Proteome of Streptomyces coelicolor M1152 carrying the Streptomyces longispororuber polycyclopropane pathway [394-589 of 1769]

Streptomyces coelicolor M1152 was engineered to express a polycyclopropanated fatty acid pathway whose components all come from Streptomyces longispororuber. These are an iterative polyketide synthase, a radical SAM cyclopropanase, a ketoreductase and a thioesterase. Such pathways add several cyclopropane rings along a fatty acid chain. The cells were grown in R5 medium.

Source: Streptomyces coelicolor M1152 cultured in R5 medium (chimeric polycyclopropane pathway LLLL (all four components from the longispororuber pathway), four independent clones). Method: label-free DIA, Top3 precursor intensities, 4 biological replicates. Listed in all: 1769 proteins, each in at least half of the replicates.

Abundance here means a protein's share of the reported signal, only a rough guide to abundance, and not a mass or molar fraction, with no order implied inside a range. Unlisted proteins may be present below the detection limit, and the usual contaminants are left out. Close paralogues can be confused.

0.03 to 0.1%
Gene name	Accession	Description
acpP	IPDDDVK2	Acyl carrier protein
clpX	LFELDGVELDFER2	ATP-dependent Clp protease ATP-binding subunit ClpX
cmk	DIGTTVLPDADLK2	Cytidylate kinase
cobT	VAELGVSAR2	Nicotinate-nucleotide--dimethylbenzimidazole phosphoribosyltransferase
cutR	SEGAVVSAEQLLEK2	Transcriptional regulatory protein CutR
cysA	AQLEAYGIEVR2	Putative cystathionine gamma-lyase
dapA2	SGVPINTETLVR2	4-hydroxy-tetrahydrodipicolinate synthase 2
dxs2	EAVVVDDAPTVVR2	1-deoxy-D-xylulose-5-phosphate synthase 2
ectA	VADGAALWR2	L-2,4-diaminobutyric acid acetyltransferase
ectB	ALIDYLER2	Diaminobutyrate--2-oxoglutarate transaminase
f42a	ISEQDIVELDDER2	
ftsY	AAAADQLQTWGER2	Signal recognition particle receptor FtsY
gcvP	VGSGAWPADDNPLR2	Glycine dehydrogenase (decarboxylating)
gcvT	TALDATHR2	Aminomethyltransferase
glmM	IVLDEAHGAASR3	Phosphoglucosamine mutase
grpE	SVAESLETTVAK2	Protein GrpE
hemL	IADALPAAAR2	Glutamate-1-semialdehyde 2,1-aminomutase
hisS	AALQDFLR2	Histidine--tRNA ligase
hmuV	PFSALSGGER2	Hemin import ATP-binding protein HmuV
infA	VVVELSPYDLTR2	Translation initiation factor IF-1
ispG2	VSLSAPPVEEIK2	4-hydroxy-3-methylbut-2-en-1-yl diphosphate synthase 2
jag	DGEVLEALQELTR2	
lepA	IDLPAAQPEK2	Elongation factor 4
leuA	EIILNLPATVER2	2-isopropylmalate synthase
menG	AWPDQPALAGR2	Demethylmenaquinone methyltransferase
metG	TAEANGVTPQAWADK2	Methionine--tRNA ligase
mshC	IHDTATGGPVTLDPGPVAR3	L-cysteine:1D-myo-inositol 2-amino-2-deoxy-alpha-D-glucopyranoside ligase
msrA	IAEDTIADVDASGLWPGK2	Peptide methionine sulfoxide reductase MsrA
murG	YIGIPLR2	UDP-N-acetylglucosamine--N-acetylmuramyl-(pentapeptide) pyrophosphoryl-undecaprenol N-acetylglucosamine transferase
nuoC	GAQIPAPDQR2	NADH-quinone oxidoreductase subunit C
prfB	AEAESELAAVR2	Peptide chain release factor 2
proA	TSEIVEANAQDVAK2	Gamma-glutamyl phosphate reductase
prsH	LVDDSLEVTVSAPTTDGHAPSR3	Anti-sigma factor
purC	KSEQPPPPLPQQVVDATR3	Phosphoribosylaminoimidazole-succinocarboxamide synthase
purD	EAGIPVFGPSGEAAR2	Phosphoribosylamine--glycine ligase
purM	TLGEELLEPTK2	Phosphoribosylformylglycinamidine cyclo-ligase
purQ	TLDELEAEGR2	Phosphoribosylformylglycinamidine synthase subunit PurQ
rbfA	AATAGLESAK2	Ribosome-binding factor A
rbpA	EELEEVLEER2	RNA polymerase-binding protein RbpA
recN	QTEDPEGVEIGGR2	DNA repair protein RecN
rph	TPQQLRPVTIER3	Ribonuclease PH
rplK	SFTFITK2	50S ribosomal protein L11
rplV	GMDATEAQAVLR2	50S ribosomal protein L22
rpmB1	WNPNIQR2	50S ribosomal protein L28-1
rpmD	HLVTVEEVD2	50S ribosomal protein L30
SCO0200	TITVGLDGSPESR2	Uncharacterized protein
SCO0315	YALITEFGR2	Putative decarboxylase
SCO0382	ESPLVELAER2	UDP-glucose/GDP-mannose family dehydrogenase (Putative secreted protein)
SCO0395	AAAGTGSVDDTLR2	Putative epimerase/dehydratase
SCO0408	IAGLELER2	Probable methyltransferase
SCO0493	VATAPAVLR2	Putative ABC-transporter transmembrane protein
SCO0495	VVQSITGTETEVDGASR2	Putative iron-siderophore ABC-transporter ATP-binding protein
SCO0852	AGADFAVTPGLGEGVTAAR2	Putative aldolase
SCO0975	DVAGYSPAQIAEIFR2	6-phosphogluconate dehydrogenase, decarboxylating
SCO0996	SAYAVEDLAR2	Putative lipoprotein
SCO1113	TWTEPAAPAVR2	Uncharacterized protein
SCO1174	VAFTGETTTGR2	Probable aldehyde dehydrogenase
SCO1196	FWATPDVAGPAR2	Putative secreted protein
SCO1223	AEGAWVEDVEGR2	Ornithine aminotransferase
SCO1254	LSLELVR2	Adenylosuccinate lyase
SCO1304	AAYGVAEVLQR2	Uncharacterized protein
SCO1361	LYVHGSTGSR2	Uncharacterized protein
SCO1461	ALFEEGISTSR2	Putative inosine monophosphate dehydrogenase
SCO1546	ELPGAPGPVTAK2	Putative aminotransferase
SCO1631	EVVEELFVR2	Putative helicase
SCO1654	DAPANELVQAIR2	Putative two-component response regulator
SCO1788	LELDGDGAALDGLR2	Uncharacterized protein
SCO1836	LPDEEDEEPEPR2	Putative stress-like protein
SCO1850	LAYDDDPAGFAAR2	Putative chelatase
SCO1907	EVLDDAELGGLAR2	Uncharacterized protein
SCO1938	ADAYAPGDTDLSWTR2	Uncharacterized protein
SCO1959	FQDVGAAPADWTR2	Uncharacterized protein
SCO1968	SPGLYPGIEQQTLK2	Putative secreted hydrolase
SCO1989	FLAELPPDAR2	Probable proline iminopeptidase
SCO2013	VVIAEDEALIR2	Putative two-component system response regulator
SCO2045	VELEGEENAIAK2	Uncharacterized protein
SCO2068	FSAGPTDSPVAR2	Putative secreted alkaline phosphatase
SCO2094	TAVPAEPQQQTGFGVGR2	Putative regulatory protein
SCO2129	SLDGSYLLR2	Uncharacterized protein
SCO2231	VNFVNVPFDQAQNK2	Putative maltose-binding protein
SCO2241	NAFYESGAEYQLSK2	Probable glutamine synthetase (EC 6.3.1.2)
SCO2271	VPLVTFTAGEPK2	Uncharacterized protein
SCO2286	RPQLPDGPDLK2	Putative alkaline phosphatase
SCO2362	ELAAVDLSPDFLDAVSAR2	Uncharacterized protein
SCO2367	AVGQGYASGLR2	Uncharacterized protein
SCO2373	VGVPPVAPGTPAEVAGK2	Tetracenomycin C efflux protein
SCO2520	IDSVPDLAK2	Putative membrane protein
SCO2524	ILYEQEPIR2	Uncharacterized protein
SCO2548	IVAGQIPATIVR2	Putative Hit-family protein
SCO2592	LEAVGEVAGLR2	Exopolysaccharide phosphotransferase SCO2592
SCO2616	LTTPATVLTDYK2	Putative membrane protein
SCO2770	GADEIADQLR2	Agmatinase
SCO2783	LGGPVPTR2	Putative monooxygenase
SCO2822	VSIGATYPDDVAR2	Putative decarboxylase
SCO2879	NLIVDPAAAQPAPR2	Putative membrane protein
SCO2900	TPAQIEADIK2	Putative membrane protein
SCO2978	TLQDFLK2	Putative secreted protein
SCO2988	LAGEWLVR2	UDP-glucose 4-epimerase
SCO3026	SPLNDAVSASR2	Uncharacterized protein
SCO3051	SDEGVSFGAPEK2	Acyl-CoA dehydrogenase
SCO3052	LAEAIGYDDR2	Putative UDP-glucose 6-dehydrogenase
SCO3079	NPLFAEAEAR2	Putative thiolase
SCO3101	LGVDLNPR2	Putative lipoprotein
SCO3145	ISAPGDQFAAR2	Putative secreted protein
SCO3146	LQEIDLATGQK2	Putative secreted protein
SCO3147	AVNLVNVENVSK2	Putative ABC transporter ATP-binding subunit
SCO3182	AVIPAAGLGTR2	UTP--glucose-1-phosphate uridylyltransferase
SCO3317	SYGAVPSEVPTIAVEPPR2	Putative uroporphyrin-III C-methyltransferase/uroporphyrinogen-III synthase
SCO3401	VADLLAAVTR2	Putative hydroxymethyldihydropteridine pyrophosphokinase
SCO3407	SLVELVQTPAQR2	Uncharacterized protein
SCO3617	YEPDPGPELDVDEIR2	Uncharacterized protein
SCO3619	TEVDGQAGGGLVK2	Nucleoid-associated protein SCO3619
SCO3622	LGAEVVEPALR2	Putative aminotransferase
SCO3647	ELLAGGTSPADVAAK2	Uncharacterized protein
SCO3731	ELLEGQK2	Cold-shock protein
SCO3816	LEEEYLPDLDR2	Putative branched-chain alpha keto acid dehydrogenase E1 beta subunit
SCO3845	LVEATIPEGDLNDAR2	Uncharacterized protein
SCO3859	LIDDLGLNQAR2	Putative DNA-binding protein
SCO3912	LTPDGGVSLGPLSGQGR2	Putative beta-lactamase
SCO3974	ALTADPGTPVQGR2	Uncharacterized protein
SCO4013	ADISGGGLGAPIAK2	Putative secreted penicillin-binding protein
SCO4077	FELEVDGPVDDAALAR2	Uncharacterized protein
SCO4158	LFEAPYNR2	Uncharacterized HTH-type transcriptional regulator SCO4158
SCO4186	IDLVDGADVR2	UPF0256 protein SCO4186
SCO4231	GDLTVPAGGSLVLGGK2	Putative lipoprotein
SCO4232	VPADNAEFVGVR2	Putative transcriptional factor regulator
SCO4295	TLEEGQR2	Cold shock protein
SCO4328	FGVDPDIADK2	Putative lipoprotein
SCO4359	IGLTGQYAAVDEVLTGR2	Putative ABC transport system ATP-binding protein
SCO4411	VGETEIVPAFAR2	Putative calcium binding protein
SCO4439	RPPGTAQSAPAAEAPK3	Putative D-alanyl-D-alanine carboxypeptidase
SCO4580	DPLELPNGK2	Putative fumarylacetoacetase
SCO4590	HPDDPFQEESGTGLGR2	Uncharacterized protein
SCO4683	VPWQDDQGR2	Glutamate dehydrogenase
SCO4877	LDPLVGTR2	Uncharacterized protein
SCO4913	FDPTSPFGGYK2	Putative aldehyde dehydrogenase
SCO5059	VLTPHPATPDGVADGVK3	Polyphosphate glucokinase
SCO5122	LFVVGLDGGR2	Putative peptidase
SCO5135	DHPFVAALPPQNQ2	Ferredoxin
SCO5145	VPLEGGGR2	Uncharacterized protein
SCO5166	LLDLAGQNK2	Putative helicase
SCO5261	LAPSFGGVNLEDISAPR2	Putative malate oxidoreductase
SCO5293	VELTDAGGTLAGR2	Putative oxygenase subunit
SCO5389	SQLLNQSPELR2	Uncharacterized protein
SCO5399	SSASNGTTSVIVAGAR2	Probable acetoacetyl-coA thiolase
SCO5459	DLIFTGR2	Putative enoyl-coA hydratase
SCO5464	ADIEEAR2	SCO5464 protein
SCO5480	AVDGIDFEVR2	Oligopeptide ABC transporter ATP-binding protein
SCO5510	GLAGAEFLAR2	Putative dehydrogenase
SCO5512	AADVPIVGDAR2	Acetolactate synthase
SCO5535	GLVDDVIDPAETR2	Putative carboxyl transferase
SCO5537	EALQIGPDTPIITTDAR2	Putative ATP/GTP binding protein
SCO5540	VQPIPITSTDEIGEVAR2	Putative membrane protein SC1C2.21c
SCO5569	GSLIADTEVAR2	Uncharacterized protein
SCO5672	DPSGVALLPAGK2	Uncharacterized protein
SCO5704	VEVVDLAAR2	Putative transcriptional termination/antitermination factor
SCO5748	GEILELK2	Histidine kinase
SCO5775	SGINTVPVGQAEAAR2	Glutamate permease
SCO5783	AEAIPSPAPDFR2	Uncharacterized protein
SCO5798	AIGYPAAPPYDGQK2	Putative secreted protein
SCO5806	DEAGAWEFR2	Uncharacterized protein
SCO6010	TIAGVHPIDEGAIEWDGR3	Probable ABC-transport system ATP binding protein
SCO6026	AVSVIIENSLNQNR2	Fatty acid oxidation complex alpha-subunit
SCO6059	AIDDVALGELDDAVR2	Uncharacterized protein
SCO6061	DTDAVELIEDR2	Putative oxidoreductase
SCO6065	DVAPDLVIGGSPEFQTR2	Putative secreted substrate-binding protein
SCO6078	AEQPDLTDPDLADTR2	Malto-oligosyltrehalose trehalohydrolase
SCO6102	TAILEPEELDDR2	Putative nitrite/sulphite reductase
SCO6155	LYGVVGDSLNPVVDAVR2	Pyruvate dehydrogenase
SCO6492	VPVPEYGGVDR2	Uncharacterized protein
SCO6517	VVFEGTPADLVADR2	UvrA-like protein
SCO6635	SQPLPAESDWDTAR2	Bacteriophage (PhiC31) resistance gene pglY
SCO6691	GANEVAGPAGPEVTAR2	Putative phospholipase C
SCO6743	ATLGLDPGFR2	Putative transcriptional accessory protein
SCO6960	DLGPVALPR2	Uncharacterized protein
SCO7073	GTGATLFVEK2	Uncharacterized protein
SCO7269	DILIEGYGR2	Uncharacterized protein
SCO7286	VPLASGLLTGK2	Putative oxidoreducatse
SCO7324	AVVDALDQVADAAR2	Putative regulatory protein
SCO7400	IVADGPPEDVLTPER2	Putative ABC-transport protein, ATP-binding component
SCO7404	VVYADNDPIVLR2	Uncharacterized protein
SCO7481	LLANFEQGK2	Uncharacterized protein
SCO7588	GTLDDLDVLR2	Putative oxidoreductase
SCO7655	YPELNAVIDR2	Putative oxidoreductase
scoF	ELQEGQAVTFDITQGQK3	Cold shock protein ScoF
secY	YGGFIPGIR2	Protein translocase subunit SecY
sigR	SAAEEIEDWQLAR2	ECF RNA polymerase sigma factor SigR
tatA	TIQAAPGDVTSSR2	Sec-independent protein translocase protein TatA
trpC1	FGGSLADLDSVR2	Indole-3-glycerol phosphate synthase 1
trpS2	SAVTDTDTVVR2	Tryptophan--tRNA ligase 2
trxA	LNIDENPGTAAK2	Thioredoxin-1
upp	LNEQGYIVPGLGDAGDR2	Uracil phosphoribosyltransferase
vdh	AVIIGDPEQIK2	Valine dehydrogenase
xylA	QALDPAESVR2	Xylose isomerase
yidC	INQPLLESAQK2	Membrane protein insertase YidC
zwf	AGYYDGIGAAR2	Glucose-6-phosphate 1-dehydrogenase